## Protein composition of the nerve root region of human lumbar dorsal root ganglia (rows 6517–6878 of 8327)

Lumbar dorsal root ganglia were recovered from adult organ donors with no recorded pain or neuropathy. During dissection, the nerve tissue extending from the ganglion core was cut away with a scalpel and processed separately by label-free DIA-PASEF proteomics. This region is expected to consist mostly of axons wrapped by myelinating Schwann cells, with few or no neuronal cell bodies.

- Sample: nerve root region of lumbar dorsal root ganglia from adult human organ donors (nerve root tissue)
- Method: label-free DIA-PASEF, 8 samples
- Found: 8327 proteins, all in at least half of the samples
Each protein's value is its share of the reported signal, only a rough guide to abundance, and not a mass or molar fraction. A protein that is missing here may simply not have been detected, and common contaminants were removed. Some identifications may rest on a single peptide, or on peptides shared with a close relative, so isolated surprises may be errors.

| rank | gene name | amount (ppm) |
| --- | --- | --- |
| 6517 | RMND5A | 7.6 |
| 6518 | SYT6 | 7.6 |
| 6519 | SELENOS | 7.6 |
| 6520 | GRIA2 | 7.6 |
| 6521 | TANK | 7.6 |
| 6522 | METTL3 | 7.6 |
| 6523 | PRKX | 7.6 |
| 6524 | INTS9 | 7.6 |
| 6525 | DDX49 | 7.6 |
| 6526 | FBXL18 | 7.6 |
| 6527 | PEX16 | 7.6 |
| 6528 | SGIP1 | 7.6 |
| 6529 | APOL3 | 7.6 |
| 6530 | TRIM65 | 7.6 |
| 6531 | REL | 7.6 |
| 6532 | NUCKS1 | 7.6 |
| 6533 | MAD2L1 | 7.6 |
| 6534 | TFE3 | 7.6 |
| 6535 | NSMCE3 | 7.6 |
| 6536 | IL17D | 7.6 |
| 6537 | INTS6 | 7.6 |
| 6538 | HPS6 | 7.5 |
| 6539 | SGPP1 | 7.5 |
| 6540 | NFATC2 | 7.5 |
| 6541 | SLC4A7 | 7.5 |
| 6542 | USP35 | 7.5 |
| 6543 | CLVS1 | 7.5 |
| 6544 | TMF1 | 7.5 |
| 6545 | TNNI1 | 7.5 |
| 6546 | NOL9 | 7.5 |
| 6547 | ZNF800 | 7.5 |
| 6548 | MDM1 | 7.5 |
| 6549 | CCN2 | 7.5 |
| 6550 | FBXO17 | 7.5 |
| 6551 | MINPP1 | 7.5 |
| 6552 | MIB1 | 7.5 |
| 6553 | WDR46 | 7.5 |
| 6554 | UCK2 | 7.5 |
| 6555 | HERC1 | 7.5 |
| 6556 | GIMAP6 | 7.5 |
| 6557 | DDX20 | 7.5 |
| 6558 | DGKQ | 7.5 |
| 6559 | SOX2 | 7.5 |
| 6560 | TRAF1 | 7.5 |
| 6561 | MAP4K3 | 7.5 |
| 6562 | GTPBP6 | 7.5 |
| 6563 | AP5B1 | 7.5 |
| 6564 | ADCY6 | 7.5 |
| 6565 | GBP4 | 7.5 |
| 6566 | PRPF38A | 7.5 |
| 6567 | TRUB1 | 7.5 |
| 6568 | RBM27 | 7.5 |
| 6569 | QTRT2 | 7.5 |
| 6570 | GID8 | 7.5 |
| 6571 | MAPK7 | 7.4 |
| 6572 | PAFAH2 | 7.4 |
| 6573 | PHF14 | 7.4 |
| 6574 | KYNU | 7.4 |
| 6575 | GTF2B | 7.4 |
| 6576 | DDX51 | 7.4 |
| 6577 | HMBOX1 | 7.4 |
| 6578 | STARD3 | 7.4 |
| 6579 | CSNK1E | 7.4 |
| 6580 | BBS1 | 7.4 |
| 6581 | GFOD2 | 7.4 |
| 6582 | YJU2 | 7.4 |
| 6583 | VANGL1 | 7.4 |
| 6584 | TIMM23 | 7.4 |
| 6585 | MAP4K5 | 7.4 |
| 6586 | FAM193A | 7.4 |
| 6587 | RFX5 | 7.4 |
| 6588 | LTV1 | 7.4 |
| 6589 | ELP6 | 7.4 |
| 6590 | KCTD8 | 7.4 |
| 6591 | MCRIP1 | 7.4 |
| 6592 | BNIP3 | 7.4 |
| 6593 | FADS1 | 7.4 |
| 6594 | USP48 | 7.4 |
| 6595 | SLC26A2 | 7.4 |
| 6596 | CDK14 | 7.4 |
| 6597 | DCP1B | 7.4 |
| 6598 | ARHGAP22 | 7.4 |
| 6599 | TUBGCP6 | 7.4 |
| 6600 | HS2ST1 | 7.3 |
| 6601 | DCUN1D5 | 7.3 |
| 6602 | ACTL6B | 7.3 |
| 6603 | SCN2B | 7.3 |
| 6604 | IMP4 | 7.3 |
| 6605 | PECR | 7.3 |
| 6606 | LIG4 | 7.3 |
| 6607 | ZNF592 | 7.3 |
| 6608 | COA3 | 7.3 |
| 6609 | TLCD4 | 7.3 |
| 6610 | GUF1 | 7.3 |
| 6611 | CEP68 | 7.3 |
| 6612 | MCFD2 | 7.3 |
| 6613 | LYRM1 | 7.3 |
| 6614 | DGKZ | 7.3 |
| 6615 | CCDC28A | 7.3 |
| 6616 | MIF4GD | 7.3 |
| 6617 | SLCO3A1 | 7.3 |
| 6618 | POLD2 | 7.3 |
| 6619 | CLIC3 | 7.3 |
| 6620 | NLE1 | 7.3 |
| 6621 | CCDC9B | 7.3 |
| 6622 | WWC2 | 7.3 |
| 6623 | ZNF806 | 7.3 |
| 6624 | LRRC32 | 7.3 |
| 6625 | RIOX2 | 7.3 |
| 6626 | TSC22D2 | 7.2 |
| 6627 | SRCAP | 7.2 |
| 6628 | GANC | 7.2 |
| 6629 | IRAK1 | 7.2 |
| 6630 | ADGRL2 | 7.2 |
| 6631 | HERC2 | 7.2 |
| 6632 | SLC16A7 | 7.2 |
| 6633 | KLHDC4 | 7.2 |
| 6634 | SLITRK2 | 7.2 |
| 6635 | SLC46A1 | 7.2 |
| 6636 | RRP15 | 7.2 |
| 6637 | RSPRY1 | 7.2 |
| 6638 | DUSP14 | 7.2 |
| 6639 | PLEKHA1 | 7.2 |
| 6640 | MTPAP | 7.2 |
| 6641 | TLR7 | 7.2 |
| 6642 | ICOSLG | 7.2 |
| 6643 | TBC1D2 | 7.2 |
| 6644 | FASTKD2 | 7.2 |
| 6645 | OSTC | 7.2 |
| 6646 | PLEKHG5 | 7.2 |
| 6647 | RET | 7.2 |
| 6648 | NDUFA3 | 7.2 |
| 6649 | EPHA5 | 7.2 |
| 6650 | TYRO3 | 7.2 |
| 6651 | NFYA | 7.2 |
| 6652 | CDK5RAP2 | 7.2 |
| 6653 | KLC3 | 7.2 |
| 6654 | MORF4L2 | 7.2 |
| 6655 | CCNYL1 | 7.2 |
| 6656 | PRR14 | 7.2 |
| 6657 | RAPGEF4 | 7.2 |
| 6658 | MID1 | 7.2 |
| 6659 | NPR2 | 7.2 |
| 6660 | FCGR1B | 7.2 |
| 6661 | ZMIZ2 | 7.2 |
| 6662 | LYRM4 | 7.1 |
| 6663 | USF1 | 7.1 |
| 6664 | STAC | 7.1 |
| 6665 | ARHGAP27 | 7.1 |
| 6666 | RBM33 | 7.1 |
| 6667 | KCTD7 | 7.1 |
| 6668 | SPPL2B | 7.1 |
| 6669 | UBE3B | 7.1 |
| 6670 | CEBPZ | 7.1 |
| 6671 | AMOTL2 | 7.1 |
| 6672 | ICA1 | 7.1 |
| 6673 | MTIF3 | 7.1 |
| 6674 | DHX37 | 7.1 |
| 6675 | CCDC88C | 7.1 |
| 6676 | MCM4 | 7.1 |
| 6677 | IER3IP1 | 7.1 |
| 6678 | AFAP1 | 7.1 |
| 6679 | SLC39A14 | 7.1 |
| 6680 | ZNF687 | 7.1 |
| 6681 | NDN | 7.1 |
| 6682 | ZNF24 | 7.1 |
| 6683 | ZNFX1 | 7.1 |
| 6684 | IRF2BPL | 7.1 |
| 6685 | UBAP2 | 7.1 |
| 6686 | VARS2 | 7.1 |
| 6687 | DPH2 | 7.1 |
| 6688 | EEF1AKNMT | 7 |
| 6689 | SYDE1 | 7 |
| 6690 | FDX2 | 7 |
| 6691 | NOC3L | 7 |
| 6692 | ATG14 | 7 |
| 6693 | CDYL | 7 |
| 6694 | FBXW5 | 7 |
| 6695 | H2BC17 | 7 |
| 6696 | TSPYL5 | 7 |
| 6697 | EGFLAM | 7 |
| 6698 | RELB | 7 |
| 6699 | KIAA1958 | 7 |
| 6700 | HCN2 | 7 |
| 6701 | CBX6 | 7 |
| 6702 | RND3 | 7 |
| 6703 | ACAN | 7 |
| 6704 | NFXL1 | 7 |
| 6705 | DTX3 | 7 |
| 6706 | RPUSD2 | 7 |
| 6707 | TRIM5 | 7 |
| 6708 | HDAC7 | 7 |
| 6709 | ARID2 | 7 |
| 6710 | HEATR3 | 7 |
| 6711 | GP6 | 7 |
| 6712 | ALG10B | 7 |
| 6713 | PPM1L | 7 |
| 6714 | POLR3E | 7 |
| 6715 | SETD1A | 7 |
| 6716 | DNAJB14 | 6.9 |
| 6717 | RASA4 | 6.9 |
| 6718 | ARHGAP21 | 6.9 |
| 6719 | TRMT112 | 6.9 |
| 6720 | SOX9 | 6.9 |
| 6721 | MRPL43 | 6.9 |
| 6722 | MRPL30 | 6.9 |
| 6723 | TMEM177 | 6.9 |
| 6724 | PID1 | 6.9 |
| 6725 | HEATR5B | 6.9 |
| 6726 | BTAF1 | 6.9 |
| 6727 | PPCDC | 6.9 |
| 6728 | IGKV1-37 | 6.9 |
| 6729 | VAV3 | 6.9 |
| 6730 | SRA1 | 6.9 |
| 6731 | MACROD2 | 6.9 |
| 6732 | NOSTRIN | 6.9 |
| 6733 | MIX23 | 6.9 |
| 6734 | SLC25A14 | 6.9 |
| 6735 | LRCH1 | 6.9 |
| 6736 | CHAD | 6.9 |
| 6737 | JOSD2 | 6.9 |
| 6738 | HPGDS | 6.9 |
| 6739 | ACSM5 | 6.9 |
| 6740 | HECA | 6.9 |
| 6741 | SLC17A5 | 6.9 |
| 6742 | CC2D2A | 6.9 |
| 6743 | TPBGL | 6.9 |
| 6744 | MUL1 | 6.9 |
| 6745 | SYTL4 | 6.9 |
| 6746 | HEATR5A | 6.8 |
| 6747 | RETREG1 | 6.8 |
| 6748 | NCALD | 6.8 |
| 6749 | TMCC1 | 6.8 |
| 6750 | AVL9 | 6.8 |
| 6751 | CDC37L1 | 6.8 |
| 6752 | MAL2 | 6.8 |
| 6753 | PAK1IP1 | 6.8 |
| 6754 | NOVA2 | 6.8 |
| 6755 | RCSD1 | 6.8 |
| 6756 | POP1 | 6.8 |
| 6757 | BBS9 | 6.8 |
| 6758 | MAPK12 | 6.8 |
| 6759 | KRIT1 | 6.8 |
| 6760 | TUBB8 | 6.8 |
| 6761 | RAB3IP | 6.8 |
| 6762 | ARHGAP30 | 6.8 |
| 6763 | DPP6 | 6.8 |
| 6764 | JMJD6 | 6.8 |
| 6765 | ORC3 | 6.8 |
| 6766 | UGGT2 | 6.8 |
| 6767 | HABP4 | 6.8 |
| 6768 | SARAF | 6.8 |
| 6769 | AATF | 6.8 |
| 6770 | LPGAT1 | 6.8 |
| 6771 | EVA1C | 6.8 |
| 6772 | ANAPC5 | 6.8 |
| 6773 | RASL12 | 6.8 |
| 6774 | NR4A1 | 6.8 |
| 6775 | MRPL20 | 6.8 |
| 6776 | STX10 | 6.8 |
| 6777 | GDAP2 | 6.7 |
| 6778 | PLA2G4C | 6.7 |
| 6779 | FYB1 | 6.7 |
| 6780 | SAMD9L | 6.7 |
| 6781 | PSTPIP1 | 6.7 |
| 6782 | IPO11 | 6.7 |
| 6783 | CCP110 | 6.7 |
| 6784 | LIMK2 | 6.7 |
| 6785 | PTPN21 | 6.7 |
| 6786 | PPP1R3D | 6.7 |
| 6787 | UBP1 | 6.7 |
| 6788 | PCMTD1 | 6.7 |
| 6789 | POLR3A | 6.7 |
| 6790 | CARNS1 | 6.7 |
| 6791 | TEP1 | 6.7 |
| 6792 | PANK1 | 6.7 |
| 6793 | MLF2 | 6.7 |
| 6794 | MDN1 | 6.7 |
| 6795 | MBLAC1 | 6.7 |
| 6796 | AFG1L | 6.7 |
| 6797 | ATP8A2 | 6.7 |
| 6798 | TANGO6 | 6.7 |
| 6799 | NTRK1 | 6.7 |
| 6800 | EXT2 | 6.7 |
| 6801 | SMG6 | 6.7 |
| 6802 | METTL2B | 6.7 |
| 6803 | NPRL3 | 6.7 |
| 6804 | PPTC7 | 6.7 |
| 6805 | POLRMT | 6.7 |
| 6806 | NOL4 | 6.7 |
| 6807 | PTK2B | 6.7 |
| 6808 | TRIM33 | 6.7 |
| 6809 | OSBP2 | 6.7 |
| 6810 | IGHV3-38-3 | 6.7 |
| 6811 | QSOX2 | 6.7 |
| 6812 | PEX19 | 6.7 |
| 6813 | DHRS13 | 6.7 |
| 6814 | RRP8 | 6.7 |
| 6815 | BTBD8 | 6.7 |
| 6816 | GLRX | 6.7 |
| 6817 | CA8 | 6.7 |
| 6818 | LCAT | 6.7 |
| 6819 | CHADL | 6.7 |
| 6820 | MRPL41 | 6.6 |
| 6821 | YEATS4 | 6.6 |
| 6822 | ADAMTSL2 | 6.6 |
| 6823 | SMIM1 | 6.6 |
| 6824 | FAM76B | 6.6 |
| 6825 | MANEA | 6.6 |
| 6826 | BRD8 | 6.6 |
| 6827 | RRP7A | 6.6 |
| 6828 | DNAJC16 | 6.6 |
| 6829 | CA5B | 6.6 |
| 6830 | UHRF1BP1L | 6.6 |
| 6831 | SPRY4 | 6.6 |
| 6832 | CIP2A | 6.6 |
| 6833 | PRMT9 | 6.6 |
| 6834 | SMOC1 | 6.6 |
| 6835 | POP4 | 6.6 |
| 6836 | PIAS1 | 6.6 |
| 6837 | TM6SF1 | 6.6 |
| 6838 | AKAP10 | 6.6 |
| 6839 | CHST3 | 6.6 |
| 6840 | RPF1 | 6.6 |
| 6841 | SLC39A10 | 6.6 |
| 6842 | VNN1 | 6.6 |
| 6843 | HMG20A | 6.6 |
| 6844 | KAT2B | 6.6 |
| 6845 | ZMYM4 | 6.6 |
| 6846 | ARHGAP23 | 6.6 |
| 6847 | ABL1 | 6.6 |
| 6848 | DENND5A | 6.6 |
| 6849 | NDUFAF6 | 6.6 |
| 6850 | TRIM14 | 6.6 |
| 6851 | S100P | 6.6 |
| 6852 | PEX1 | 6.6 |
| 6853 | CLPTM1L | 6.6 |
| 6854 | IGFBP5 | 6.6 |
| 6855 | OXSM | 6.6 |
| 6856 | SLC13A3 | 6.6 |
| 6857 | MTMR3 | 6.6 |
| 6858 | IGLV3-12 | 6.6 |
| 6859 | RPP38 | 6.5 |
| 6860 | CEP44 | 6.5 |
| 6861 | CXCL16 | 6.5 |
| 6862 | RCAN2 | 6.5 |
| 6863 | TNNT1 | 6.5 |
| 6864 | MTSS1 | 6.5 |
| 6865 | NECTIN3 | 6.5 |
| 6866 | TATDN3 | 6.5 |
| 6867 | TAF5 | 6.5 |
| 6868 | MED12 | 6.5 |
| 6869 | CYP2S1 | 6.5 |
| 6870 | LY75 | 6.5 |
| 6871 | MCTP1 | 6.5 |
| 6872 | STXBP4 | 6.5 |
| 6873 | TASOR | 6.5 |
| 6874 | IFI44 | 6.5 |
| 6875 | TRIP4 | 6.5 |
| 6876 | NAT1 | 6.5 |
| 6877 | FABP6 | 6.5 |
| 6878 | HOGA1 | 6.5 |